# Canis lupus N-alpha-acetyltransferase 15, NatA auxiliary subunit (NAA15)

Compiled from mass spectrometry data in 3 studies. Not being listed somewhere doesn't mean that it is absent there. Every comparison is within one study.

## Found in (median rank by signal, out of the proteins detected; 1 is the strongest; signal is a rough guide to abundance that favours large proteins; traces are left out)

endothelial colony-forming cells: rank 680 of 7200 (1 study)
MDCK cells (Canis lupus familiaris with Influenza A virus): rank 410 of 1300 (1 study)
SI-6 cells (Canis lupus familiaris with Influenza A virus): rank 500 of 1300 (1 study)
mammary tumor: rank 1200 of 2000 (1 study)